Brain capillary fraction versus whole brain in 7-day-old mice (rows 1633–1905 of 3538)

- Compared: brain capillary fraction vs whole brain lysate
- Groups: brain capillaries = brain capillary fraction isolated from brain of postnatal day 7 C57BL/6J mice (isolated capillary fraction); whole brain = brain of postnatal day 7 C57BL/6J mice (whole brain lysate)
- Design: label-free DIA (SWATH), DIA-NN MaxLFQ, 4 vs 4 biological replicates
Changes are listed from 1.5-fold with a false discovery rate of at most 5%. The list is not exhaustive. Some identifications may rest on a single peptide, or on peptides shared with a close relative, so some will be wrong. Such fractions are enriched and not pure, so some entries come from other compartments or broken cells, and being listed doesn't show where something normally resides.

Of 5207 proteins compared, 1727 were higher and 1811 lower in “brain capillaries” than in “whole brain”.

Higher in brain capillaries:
- Smc2 – Structural maintenance of chromosomes protein 2 [Q8CG48]; 2.9x, 4/4 agree
- Nucb1 – Nucleobindin-1 [Q02819]; 2.9x, 4/4 agree
- Degs1 – Sphingolipid delta(4)-desaturase DES1 [O09005]; 2.9x, 4/4 agree
- Cyb5b – Cytochrome b5 type B [Q9CQX2]; 2.9x, 4/4 agree
- Gtf3c3 – General transcription factor IIIC, polypeptide 3 [Q3TMP1]; 2.9x, 4/4 agree
- Top2b – DNA topoisomerase 2-beta [Q64511]; 2.9x, 4/4 agree
- Stt3a/Stt3b – Dolichyl-diphosphooligosaccharide--protein glycosyltransferase subunit STT3A [P46978]; 2.9x, 4/4 agree
- Vkorc1 – Vitamin K epoxide reductase complex subunit 1 [Q9CRC0]; 2.9x, 4/4 agree
- Susd2 – Sushi domain-containing protein 2 [Q9DBX3]; 2.9x, 4/4 agree
- Erbin – Erbin [Q80TH2]; 2.9x, 4/4 agree
- Ctsa – Lysosomal protective protein [P16675]; 2.9x, 4/4 agree
- Ctbp2 – C-terminal-binding protein 2 [P56546]; 2.9x, 4/4 agree
- Cisd2 – CDGSH iron-sulfur domain-containing protein 2 [Q9CQB5]; 2.9x, 4/4 agree
- Gar1 – H/ACA ribonucleoprotein complex subunit 1 [Q9CY66]; 2.9x, 4/4 agree
- Nup35 – Nucleoporin NUP35 [Q8R4R6]; 2.9x, 4/4 agree
- Cyb5r3 – NADH-cytochrome b5 reductase 3 [Q9DCN2]; 2.9x, 4/4 agree
- Smarcc2 – SWI/SNF complex subunit SMARCC2 [Q6PDG5]; 2.9x, 4/4 agree
- Rai1 – Retinoic acid-induced protein 1 [Q61818]; 2.9x, 4/4 agree
- Sec62 – Translocation protein SEC62 [Q8BU14]; 2.9x, 4/4 agree
- Tgfb3 – Transforming growth factor beta-3 proprotein [P17125]; 2.9x, 3/3 agree
- Cdk2ap1 – Cyclin-dependent kinase 2-associated protein 1 [O35207]; 2.9x, 3/3 agree
- Nkap – NF-kappa-B-activating protein [Q9D0F4]; 2.9x, 4/4 agree
- Ints10 – Integrator complex subunit 10 [Q8K2A7]; 2.9x, 4/4 agree
- Pigm – GPI alpha-1,4-mannosyltransferase I, catalytic subunit [Q8C2R7]; 2.9x, 4/4 agree
- Cyb5r1 – NADH-cytochrome b5 reductase 1 [Q9DB73]; 2.9x, 4/4 agree
- Prpf40a – Pre-mRNA-processing factor 40 homolog A [Q9R1C7]; 2.9x, 4/4 agree
- Pofut1 – GDP-fucose protein O-fucosyltransferase 1 [Q91ZW2]; 2.9x, 4/4 agree
- Crtap – Cartilage-associated protein [Q9CYD3]; 2.9x, 4/4 agree
- Apmap – Adipocyte plasma membrane-associated protein [Q9D7N9]; 2.9x, 4/4 agree
- Smarcc1/Smarcc2 – SWI/SNF complex subunit SMARCC1 [P97496]; 2.9x, 4/4 agree
- Ppie – Peptidyl-prolyl cis-trans isomerase E [Q9QZH3]; 2.9x, 4/4 agree
- Myo6 – Unconventional myosin-VI [Q64331]; 2.9x, 4/4 agree
- Utp18 – U3 small nucleolar RNA-associated protein 18 homolog [Q5SSI6]; 2.9x, 4/4 agree
- Rsf1 – Remodeling and spacing factor 1 [E9PWW9]; 2.9x, 4/4 agree
- Brix1 – Ribosome biogenesis protein BRX1 homolog [Q9DCA5]; 2.9x, 4/4 agree
- Nup43 – Nucleoporin Nup43 [P59235]; 2.9x, 4/4 agree
- Sec61a1/Sec61a2 – Protein transport protein Sec61 subunit alpha isoform 1 [P61620]; 2.9x, 4/4 agree
- Rnaset2a/Rnaset2b – Ribonuclease T2-A [C0HKG5]; 2.9x, 4/4 agree
- Jup – Junction plakoglobin [Q02257]; 2.9x, 4/4 agree
- Dnajc10 – DnaJ homolog subfamily C member 10 [Q9DC23]; 2.9x, 4/4 agree
- Wdr75 – WD repeat-containing protein 75 [Q3U821]; 2.9x, 4/4 agree
- Cat – Catalase [P24270]; 2.9x, 4/4 agree
- Zbtb20 – Zinc finger and BTB domain-containing protein 20 [Q8K0L9]; 2.9x, 4/4 agree
- Glb1 – Beta-galactosidase [P23780]; 2.9x, 4/4 agree
- Slc25a42 – Mitochondrial coenzyme A transporter SLC25A42 [Q8R0Y8]; 2.8x, 4/4 agree
- Tmx3 – Protein disulfide-isomerase TMX3 [Q8BXZ1]; 2.8x, 4/4 agree
- Nup155 – Nuclear pore complex protein Nup155 [Q99P88]; 2.8x, 4/4 agree
- Rbbp5 – Retinoblastoma-binding protein 5 [Q8BX09]; 2.8x, 4/4 agree
- Tmed10 – Transmembrane emp24 domain-containing protein 10 [Q9D1D4]; 2.8x, 4/4 agree
- Akap8 – A-kinase anchor protein 8 [Q9DBR0]; 2.8x, 4/4 agree
- Jam3 – Junctional adhesion molecule C [Q9D8B7]; 2.8x, 4/4 agree
- Plscr3 – Phospholipid scramblase 3 [Q9JIZ9]; 2.8x, 4/4 agree
- Kat7 – Histone acetyltransferase KAT7 [Q5SVQ0]; 2.8x, 4/4 agree
- Tpr – Nucleoprotein TPR [F6ZDS4]; 2.8x, 4/4 agree
- Arhgef1 – Rho guanine nucleotide exchange factor 1 [Q61210]; 2.8x, 4/4 agree
- Apoa1 – Apolipoprotein A-I [Q00623]; 2.8x, 4/4 agree
- Prpf8 – Pre-mRNA-processing-splicing factor 8 [Q99PV0]; 2.8x, 4/4 agree
- Thoc2 – THO complex subunit 2 [B1AZI6]; 2.8x, 4/4 agree
- Gstk1 – Glutathione S-transferase kappa 1 [Q9DCM2]; 2.8x, 4/4 agree
- Acadm – Medium-chain specific acyl-CoA dehydrogenase, mitochondrial [P45952]; 2.8x, 4/4 agree
- Sin3b – Paired amphipathic helix protein Sin3b [Q62141]; 2.8x, 4/4 agree
- Asph – Aspartyl/asparaginyl beta-hydroxylase [Q8BSY0]; 2.8x, 4/4 agree
- Ptbp1 – Polypyrimidine tract-binding protein 1 [P17225]; 2.8x, 4/4 agree
- Tmem14c – Transmembrane protein 14C [Q9CQN6]; 2.8x, 4/4 agree
- Nhp2 – H/ACA ribonucleoprotein complex subunit 2 [Q9CRB2]; 2.8x, 4/4 agree
- Utp15 – U3 small nucleolar RNA-associated protein 15 homolog [Q8C7V3]; 2.8x, 4/4 agree
- Lamp1 – Lysosome-associated membrane glycoprotein 1 [P11438]; 2.8x, 4/4 agree
- Crnkl1 – Crooked neck-like protein 1 [P63154]; 2.8x, 4/4 agree
- Spcs2 – Signal peptidase complex subunit 2 [Q9CYN2]; 2.8x, 4/4 agree
- Lnpep – Leucyl-cystinyl aminopeptidase [Q8C129]; 2.8x, 4/4 agree
- Nup88 – Nuclear pore complex protein Nup88 [Q8CEC0]; 2.8x, 4/4 agree
- Manba – Beta-mannosidase [Q8K2I4]; 2.8x, 4/4 agree
- Aldh3a2 – Aldehyde dehydrogenase family 3 member A2 [P47740]; 2.8x, 4/4 agree
- Kdsr – 3-ketodihydrosphingosine reductase [Q6GV12]; 2.8x, 4/4 agree
- Wtap – Pre-mRNA-splicing regulator WTAP [Q9ER69]; 2.8x, 4/4 agree
- Dipk1a – Divergent protein kinase domain 1A [Q9D6I7]; 2.8x, 4/4 agree
- Vtn – Vitronectin [P29788]; 2.8x, 4/4 agree
- Hdac1/Hdac2 – Histone deacetylase 1 [O09106]; 2.8x, 4/4 agree
- Rusf1 – RUS family member 1 [Q91W34]; 2.8x, 4/4 agree
- Slc35f2 – Solute carrier family 35 member F2 [Q7TML3]; 2.8x, 4/4 agree
- Rpusd4 – Pseudouridylate synthase RPUSD4, mitochondrial [Q9CWX4]; 2.8x, 4/4 agree
- Snrpd3 – Small nuclear ribonucleoprotein Sm D3 [P62320]; 2.8x, 4/4 agree
- Rpn1 – Dolichyl-diphosphooligosaccharide--protein glycosyltransferase subunit 1 [Q91YQ5]; 2.8x, 4/4 agree
- LRWD1 – Leucine-rich repeat and WD repeat-containing protein 1 [Q8BUI3]; 2.8x, 4/4 agree
- Abcd1 – ATP-binding cassette sub-family D member 1 [P48410]; 2.8x, 4/4 agree
- Nol11 – Nucleolar protein 11 [Q8BJW5]; 2.8x, 4/4 agree
- Rcor1 – REST corepressor 1 [Q8CFE3]; 2.8x, 3/3 agree
- Lmbrd1 – Lysosomal cobalamin transport escort protein LMBD1 [Q8K0B2]; 2.7x, 4/4 agree
- Inpp5k – Inositol polyphosphate 5-phosphatase K [Q8C5L6]; 2.7x, 4/4 agree
- Mrto4 – mRNA turnover protein 4 homolog [Q9D0I8]; 2.7x, 4/4 agree
- Tfip11 – Tuftelin-interacting protein 11 [Q9ERA6]; 2.7x, 4/4 agree
- Tmem165 – Putative divalent cation/proton antiporter TMEM165 [P52875]; 2.7x, 4/4 agree
- Cybc1 – Cytochrome b-245 chaperone 1 [Q3TYS2]; 2.7x, 4/4 agree
- Naga – Alpha-N-acetylgalactosaminidase [Q9QWR8]; 2.7x, 4/4 agree
- Pef1 – Peflin [Q8BFY6]; 2.7x, 4/4 agree
- Srsf6 – Serine/arginine-rich splicing factor 6 [Q3TWW8]; 2.7x, 4/4 agree
- Dnttip2 – Deoxynucleotidyltransferase terminal-interacting protein 2 [Q8R2M2]; 2.7x, 4/4 agree
- Nup50 – Nuclear pore complex protein Nup50 [Q9JIH2]; 2.7x, 4/4 agree
- Rfc5 – Replication factor C subunit 5 [Q9D0F6]; 2.7x, 4/4 agree
- Nfic/Nfix/Nfib/… – Nuclear factor 1 C-type [P70255]; 2.7x, 4/4 agree
- Smarca2 – SWI/SNF-related matrix-associated actin-dependent regulator of chromatin subfamily A member 2 [Q6DIC0]; 2.7x, 4/4 agree
- Asah1 – Acid ceramidase [Q9WV54]; 2.7x, 4/4 agree
- Ghdc – GH3 domain-containing protein [Q99J23]; 2.7x, 4/4 agree
- Arfrp1 – ADP-ribosylation factor-related protein 1 [Q8BXL7]; 2.7x, 4/4 agree
- Spcs1 – Signal peptidase complex subunit 1 [Q9D958]; 2.7x, 4/4 agree
- Rrp9 – U3 small nucleolar RNA-interacting protein 2 [Q91WM3]; 2.7x, 4/4 agree
- Noc4l – Nucleolar complex protein 4 homolog [Q8BHY2]; 2.7x, 4/4 agree
- Adnp – Activity-dependent neuroprotector homeobox protein [Q9Z103]; 2.7x, 4/4 agree
- Pvr – Poliovirus receptor [Q8K094]; 2.7x, 4/4 agree
- Snrpg – Small nuclear ribonucleoprotein G [P62309]; 2.7x, 4/4 agree
- Vwa8 – von Willebrand factor A domain-containing protein 8 [Q8CC88]; 2.7x, 4/4 agree
- Gtpbp4 – GTP-binding protein 4 [Q99ME9]; 2.7x, 4/4 agree
- Anapc7 – Anaphase-promoting complex subunit 7 [Q9WVM3]; 2.7x, 3/3 agree
- Supt16h – FACT complex subunit SPT16 [Q920B9]; 2.7x, 4/4 agree
- Sympk – Symplekin [Q80X82]; 2.7x, 4/4 agree
- Mprip – Myosin phosphatase Rho-interacting protein [P97434]; 2.7x, 4/4 agree
- Ik – Protein Red [Q9Z1M8]; 2.7x, 4/4 agree
- Nfxl1 – Nuclear transcription factor, X-box-binding-like 1 [E9Q8I7]; 2.7x, 4/4 agree
- Bub3 – Mitotic checkpoint protein BUB3 [Q9WVA3]; 2.7x, 4/4 agree
- Dock1 – Dedicator of cytokinesis protein 1 [Q8BUR4]; 2.7x, 4/4 agree
- Dcaf13 – DDB1- and CUL4-associated factor 13 [Q6PAC3]; 2.7x, 4/4 agree
- Dek – Protein DEK [Q7TNV0]; 2.7x, 4/4 agree
- Ctr9 – RNA polymerase-associated protein CTR9 homolog [Q62018]; 2.7x, 4/4 agree
- Rps27l – Small ribosomal subunit protein eS27-like [Q6ZWY3]; 2.7x, 4/4 agree
- Sf3b3 – Splicing factor 3B subunit 3 [Q921M3]; 2.7x, 4/4 agree
- Srprb – Signal recognition particle receptor subunit beta [P47758]; 2.7x, 4/4 agree
- Srrm2 – Serine/arginine repetitive matrix protein 2 [Q8BTI8]; 2.7x, 4/4 agree
- Srsf4 – Serine/arginine-rich splicing factor 4 [Q8VE97]; 2.6x, 4/4 agree
- Nipbl – Nipped-B-like protein [Q6KCD5]; 2.6x, 4/4 agree
- Sdhaf4 – Succinate dehydrogenase assembly factor 4, mitochondrial [Q8BTE0]; 2.6x, 3/3 agree
- Smarcb1 – SWI/SNF-related matrix-associated actin-dependent regulator of chromatin subfamily B member 1 [Q9Z0H3]; 2.6x, 4/4 agree
- Ehmt1/Ehmt2 – Histone-lysine N-methyltransferase EHMT1 [Q5DW34]; 2.6x, 4/4 agree
- Ap3b1 – AP-3 complex subunit beta-1 [Q9Z1T1]; 2.6x, 4/4 agree
- Rnps1 – RNA-binding protein with serine-rich domain 1 [Q99M28]; 2.6x, 4/4 agree
- Ptbp3 – Polypyrimidine tract-binding protein 3 [Q8BHD7]; 2.6x, 4/4 agree
- Ccar1 – Cell division cycle and apoptosis regulator protein 1 [Q8CH18]; 2.6x, 4/4 agree
- Ggcx – Vitamin K-dependent gamma-carboxylase [Q9QYC7]; 2.6x, 4/4 agree

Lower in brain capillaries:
- Qdpr – Dihydropteridine reductase [Q8BVI4]; 3.5x, 4/4 agree
- Cul2 – Cullin-2 [Q9D4H8]; 3.5x, 4/4 agree
- Psma3 – Proteasome subunit alpha type-3 [O70435]; 3.5x, 4/4 agree
- Sez6l2 – Seizure 6-like protein 2 [Q4V9Z5]; 3.5x, 4/4 agree
- Xpo1 – Exportin-1 [Q6P5F9]; 3.5x, 4/4 agree
- Uba5 – Ubiquitin-like modifier-activating enzyme 5 [Q8VE47]; 3.5x, 2/2 agree
- Vbp1 – Prefoldin subunit 3 [P61759]; 3.5x, 4/4 agree
- Eloc – Elongin-C [P83940]; 3.5x, 4/4 agree
- Dlg3 – Disks large homolog 3 [P70175]; 3.5x, 4/4 agree
- Rab14 – Ras-related protein Rab-14 [Q91V41]; 3.5x, 4/4 agree
- Wdr7 – WD repeat-containing protein 7 [Q920I9]; 3.5x, 4/4 agree
- Bpnt1 – 3'(2'),5'-bisphosphate nucleotidase 1 [Q9Z0S1]; 3.5x, 3/3 agree
- Ppp1r7 – Protein phosphatase 1 regulatory subunit 7 [Q3UM45]; 3.5x, 4/4 agree
- Rab15 – Ras-related protein Rab-15 [Q8K386]; 3.4x, 4/4 agree
- Camk2g – Calcium/calmodulin-dependent protein kinase type II subunit gamma [Q923T9]; 3.4x, 4/4 agree
- Crk – Adapter molecule crk [Q64010]; 3.4x, 4/4 agree
- Map6 – Microtubule-associated protein 6 [Q7TSJ2]; 3.4x, 4/4 agree
- Gart – Trifunctional purine biosynthetic protein adenosine-3 [Q64737]; 3.4x, 4/4 agree
- Gng3 – Guanine nucleotide-binding protein G(I)/G(S)/G(O) subunit gamma-3 [P63216]; 3.4x, 3/3 agree
- Mylk2 – Myosin light chain kinase 2, skeletal/cardiac muscle [Q8VCR8]; 3.4x, 4/4 agree
- Spr – Sepiapterin reductase [Q64105]; 3.4x, 4/4 agree
- Pip4k2a/Pip4k2b – Phosphatidylinositol 5-phosphate 4-kinase type-2 alpha [O70172]; 3.4x, 4/4 agree
- Pbdc1 – Protein PBDC1 [Q9D0B6]; 3.4x, 4/4 agree
- Agt – Angiotensinogen [P11859]; 3.4x, 2/2 agree
- Nbea – Neurobeachin [Q9EPN1]; 3.4x, 4/4 agree
- Shisa4 – Protein shisa-4 [Q8CA71]; 3.4x, 3/3 agree
- Eif2b3 – Eukaryotic translation initiation factor 2B, subunit 3 [B1AUN2]; 3.4x, 4/4 agree
- Vps29 – Vacuolar protein sorting-associated protein 29 [Q9QZ88]; 3.4x, 4/4 agree
- Ppp2ca – Serine/threonine-protein phosphatase 2A catalytic subunit alpha isoform [P63330]; 3.4x, 3/3 agree
- Atp2b1/Atp2b4/Atp2b2 – Plasma membrane calcium-transporting ATPase 1 [G5E829]; 3.4x, 4/4 agree
- Atp6v1f – V-type proton ATPase subunit F [Q9D1K2]; 3.4x, 4/4 agree
- Rab23 – Ras-related protein Rab-23 [P35288]; 3.4x, 4/4 agree
- Cops8 – COP9 signalosome complex subunit 8 [Q8VBV7]; 3.4x, 4/4 agree
- Rps6ka5 – Ribosomal protein S6 kinase alpha-5 [Q8C050]; 3.4x, 4/4 agree
- Syn1 – Synapsin-1 [O88935]; 3.4x, 4/4 agree
- Rab39b – Ras-related protein Rab-39B [Q8BHC1]; 3.4x, 3/3 agree
- Nme2 – Nucleoside diphosphate kinase B [Q01768]; 3.4x, 4/4 agree
- Anp32a/Anp32b – Acidic leucine-rich nuclear phosphoprotein 32 family member A [O35381]; 3.4x, 4/4 agree
- Snx4 – Sorting nexin-4 [Q91YJ2]; 3.4x, 4/4 agree
- Adrm1 – Proteasomal ubiquitin receptor ADRM1 [Q9JKV1]; 3.4x, 4/4 agree
- Gps1 – COP9 signalosome complex subunit 1 [Q99LD4]; 3.4x, 4/4 agree
- Rbx1 – E3 ubiquitin-protein ligase RBX1 [P62878]; 3.3x, 4/4 agree
- Eif4a1 – Eukaryotic initiation factor 4A-I [P60843]; 3.3x, 4/4 agree
- Ttc23l – Tetratricopeptide repeat protein 23-like [A6H6E9]; 3.3x, 4/4 agree
- Psme2 – Proteasome activator complex subunit 2 [P97372]; 3.3x, 4/4 agree
- Nlgn2 – Neuroligin-2 [Q69ZK9]; 3.3x, 3/3 agree
- Adsl – Adenylosuccinate lyase [P54822]; 3.3x, 4/4 agree
- Nt5dc3 – 5'-nucleotidase domain-containing protein 3 [Q3UHB1]; 3.3x, 4/4 agree
- Hagh – Hydroxyacylglutathione hydrolase, mitochondrial [Q99KB8]; 3.3x, 3/3 agree
- Trim2 – Tripartite motif-containing protein 2 [Q9ESN6]; 3.3x, 4/4 agree
- Capn5 – Calpain-5 [O08688]; 3.3x, 4/4 agree
- Osbp – Oxysterol-binding protein 1 [Q3B7Z2]; 3.3x, 3/3 agree
- Sar1b – Small COPII coat GTPase SAR1B [Q9CQC9]; 3.3x, 3/3 agree
- Cops2 – COP9 signalosome complex subunit 2 [P61202]; 3.3x, 4/4 agree
- Pcdh19 – Protocadherin-19 [Q80TF3]; 3.3x, 2/2 agree
- Ufm1 – Ubiquitin-fold modifier 1 [P61961]; 3.3x, 4/4 agree
- Epb41l3 – Band 4.1-like protein 3 [Q9WV92]; 3.3x, 4/4 agree
- Gga3/Gga1 – ADP-ribosylation factor-binding protein GGA3 [Q8BMI3]; 3.3x, 4/4 agree
- Tbcc – Tubulin-specific chaperone C [Q8VCN9]; 3.3x, 3/3 agree
- Ahcy – Adenosylhomocysteinase [P50247]; 3.3x, 4/4 agree
- Nploc4 – Nuclear protein localization protein 4 homolog [P60670]; 3.3x, 4/4 agree
- Fbxo21 – F-box only protein 21 [Q8VDH1]; 3.3x, 2/2 agree
- Brsk1 – Serine/threonine-protein kinase BRSK1 [Q5RJI5]; 3.3x, 3/3 agree
- Rnpep – Aminopeptidase B [Q8VCT3]; 3.3x, 4/4 agree
- Prps2 – Ribose-phosphate pyrophosphokinase 2 [Q9CS42]; 3.3x, 4/4 agree
- Tpp2 – Tripeptidyl-peptidase 2 [Q64514]; 3.3x, 4/4 agree
- Mgll – Monoglyceride lipase [O35678]; 3.3x, 4/4 agree
- Eri3 – ERI1 exoribonuclease 3 [Q8C460]; 3.3x, 4/4 agree
- Prepl – Prolyl endopeptidase-like [Q8C167]; 3.3x, 3/3 agree
- Sod1 – Superoxide dismutase [Cu-Zn] [P08228]; 3.3x, 4/4 agree
- Psma2 – Proteasome subunit alpha type-2 [P49722]; 3.3x, 4/4 agree
- Thop1 – Thimet oligopeptidase [Q8C1A5]; 3.3x, 3/3 agree
- Acsl6 – Long-chain-fatty-acid--CoA ligase 6 [Q91WC3]; 3.3x, 4/4 agree
- Dnm1/Dnm2/Dnm3 – Dynamin-1 [P39053]; 3.3x, 4/4 agree
- Relch – RAB11-binding protein RELCH [Q148V7]; 3.2x, 3/3 agree
- Nagk – N-acetyl-D-glucosamine kinase [Q9QZ08]; 3.2x, 3/3 agree
- Ecpas – Proteasome adapter and scaffold protein ECM29 [Q6PDI5]; 3.2x, 4/4 agree
- Hspa4 – Heat shock 70 kDa protein 4 [Q61316]; 3.2x, 4/4 agree
- Tnnc2 – Troponin C, skeletal muscle [P20801]; 3.2x, 4/4 agree
- Vapb/Vapa – Vesicle-associated membrane protein-associated protein B [Q9QY76]; 3.2x, 4/4 agree
- Prpsap2 – Phosphoribosyl pyrophosphate synthase-associated protein 2 [Q8R574]; 3.2x, 4/4 agree
- Stx7 – Syntaxin-7 [O70439]; 3.2x, 4/4 agree
- Wdr1 – WD repeat-containing protein 1 [O88342]; 3.2x, 4/4 agree
- Nipa1 – Magnesium transporter NIPA1 [Q8BHK1]; 3.2x, 2/2 agree
- Glmn – Glomulin [Q8BZM1]; 3.2x, 3/3 agree
- Cdc37 – Hsp90 co-chaperone Cdc37 [Q61081]; 3.2x, 4/4 agree
- Hprt1 – Hypoxanthine-guanine phosphoribosyltransferase [P00493]; 3.2x, 4/4 agree
- Blvra – Biliverdin reductase A [Q9CY64]; 3.2x, 4/4 agree
- Tubb5 – Tubulin beta-5 chain [P99024]; 3.2x, 4/4 agree
- Czib – CXXC motif containing zinc binding protein [Q8BHG2]; 3.2x, 2/2 agree
- Prmt5 – Protein arginine N-methyltransferase 5 [Q8CIG8]; 3.2x, 4/4 agree
- Fam171a2 – Protein FAM171A2 [A2A699]; 3.2x, 4/4 agree
- Commd5 – COMM domain-containing protein 5 [Q8R395]; 3.2x, 2/2 agree
- Igsf3 – Immunoglobulin superfamily member 3 [Q6ZQA6]; 3.2x, 4/4 agree
- Apba2 – Amyloid-beta A4 precursor protein-binding family A member 2 [P98084]; 3.2x, 3/3 agree
- Ncan – Neurocan core protein [P55066]; 3.2x, 4/4 agree
- Nova1 – RNA-binding protein Nova-1 [Q9JKN6]; 3.2x, 3/3 agree
- Aldh5a1 – Succinate-semialdehyde dehydrogenase, mitochondrial [Q8BWF0]; 3.2x, 4/4 agree
- Cdc42 – Cell division control protein 42 homolog [P60766]; 3.2x, 4/4 agree
- Erc2/Erc1 – ERC protein 2 [Q6PH08]; 3.2x, 4/4 agree
- Atat1 – Alpha-tubulin N-acetyltransferase 1 [Q8K341]; 3.1x, 4/4 agree
- Tnpo2 – Transportin-2 [Q99LG2]; 3.1x, 3/3 agree
- Gsk3b – Glycogen synthase kinase-3 beta [Q9WV60]; 3.1x, 4/4 agree
- Sphk2 – Sphingosine kinase 2 [Q9JIA7]; 3.1x, 4/4 agree
- Atp6v1g1 – V-type proton ATPase subunit G 1 [Q9CR51]; 3.1x, 4/4 agree
- Psma1 – Proteasome subunit alpha type-1 [Q9R1P4]; 3.1x, 4/4 agree
- Inpp4a – Inositol polyphosphate-4-phosphatase type I A [Q9EPW0]; 3.1x, 4/4 agree
- Lin7c – Protein lin-7 homolog C [O88952]; 3.1x, 4/4 agree
- Acaca – Acetyl-CoA carboxylase 1 [Q5SWU9]; 3.1x, 4/4 agree
- Tagln3 – Transgelin-3 [Q9R1Q8]; 3.1x, 4/4 agree
- Iah1 – Isoamyl acetate-hydrolyzing esterase 1 homolog [Q9DB29]; 3.1x, 4/4 agree
- Elob – Elongin-B [P62869]; 3.1x, 4/4 agree
- Atp6v0a1 – V-type proton ATPase 116 kDa subunit a 1 [Q9Z1G4]; 3.1x, 4/4 agree
- Psmd6 – 26S proteasome non-ATPase regulatory subunit 6 [Q99JI4]; 3.1x, 4/4 agree
- Ptgr2 – Prostaglandin reductase 2 [Q8VDQ1]; 3.1x, 3/3 agree
- Bpgm – Bisphosphoglycerate mutase [P15327]; 3.1x, 2/2 agree
- Atox1 – Copper transport protein ATOX1 [O08997]; 3.1x, 4/4 agree
- Eif4a2/Eif4a1 – Eukaryotic initiation factor 4A-II [P10630]; 3.1x, 4/4 agree
- Apob – Apolipoprotein B-100 [E9Q414]; 3.1x, 4/4 agree
- Rab6a/Rab6b – Ras-related protein Rab-6A [P35279]; 3.1x, 4/4 agree
- Kif5c/Kif5a/Kif5b – Kinesin heavy chain isoform 5C [P28738]; 3.1x, 4/4 agree
- Pip4k2b – Phosphatidylinositol 5-phosphate 4-kinase type-2 beta [Q80XI4]; 3.1x, 4/4 agree
- Ttc1 – Tetratricopeptide repeat protein 1 [Q91Z38]; 3.1x, 3/3 agree
- Ptprd – Receptor-type tyrosine-protein phosphatase delta [Q64487]; 3.1x, 2/2 agree
- Stxbp5 – Syntaxin-binding protein 5 [Q8K400]; 3.1x, 3/3 agree
- Rogdi – Protein rogdi homolog [Q3TDK6]; 3.1x, 4/4 agree
- Pgm1 – Phosphoglucomutase-1 [Q9D0F9]; 3.1x, 4/4 agree
- Cnp – 2',3'-cyclic-nucleotide 3'-phosphodiesterase [P16330]; 3.1x, 4/4 agree
- Efnb2 – Ephrin-B2 [P52800]; 3.1x, 2/2 agree
- Psma7 – Proteasome subunit alpha type-7 [Q9Z2U0]; 3.1x, 4/4 agree
- Arhgap1 – Rho GTPase-activating protein 1 [Q5FWK3]; 3.1x, 4/4 agree
- Strap – Serine-threonine kinase receptor-associated protein [Q9Z1Z2]; 3.1x, 4/4 agree
- Add1 – Alpha-adducin [Q9QYC0]; 3.1x, 4/4 agree
- Purg – Purine-rich element-binding protein gamma [Q8R4E6]; 3.1x, 4/4 agree
- Gspt2/Gspt1 – Eukaryotic peptide chain release factor GTP-binding subunit ERF3B [Q149F3]; 3.1x, 3/3 agree
- Ddt – D-dopachrome decarboxylase [O35215]; 3.1x, 4/4 agree